Proteins co-purifying with SNX10-EGFP versus EGFP alone in human U2OS cells

Human U2OS osteosarcoma cells stably expressing either wild-type sorting nexin 10 fused to EGFP or EGFP alone were lysed, and GFP-binding beads were used to pull down the tagged protein and its partners. SNX10 is a PX-domain protein that binds the endosomal lipid PtdIns3P and localizes to early endosomes; mutations in it cause autosomal recessive osteopetrosis. Proteins enriched over the EGFP-only pull-down are candidate SNX10 interactors.

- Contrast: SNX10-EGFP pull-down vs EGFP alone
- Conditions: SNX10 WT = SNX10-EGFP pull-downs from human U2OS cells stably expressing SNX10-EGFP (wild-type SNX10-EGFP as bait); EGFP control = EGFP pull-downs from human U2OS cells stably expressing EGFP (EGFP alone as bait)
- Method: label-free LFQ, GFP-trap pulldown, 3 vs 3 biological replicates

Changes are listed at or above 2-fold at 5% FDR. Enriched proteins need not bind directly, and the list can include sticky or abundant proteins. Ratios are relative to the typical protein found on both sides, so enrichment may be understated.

Of 663 proteins compared, 1 was enriched.

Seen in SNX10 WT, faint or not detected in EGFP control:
Gene	Name	Replicates detected
SNX10	Sorting nexin-10	3/3

Under this comparison, the bait protein SNX10 itself is enriched over the EGFP control, detected only in the SNX10-EGFP pull-downs, as expected for the tagged bait.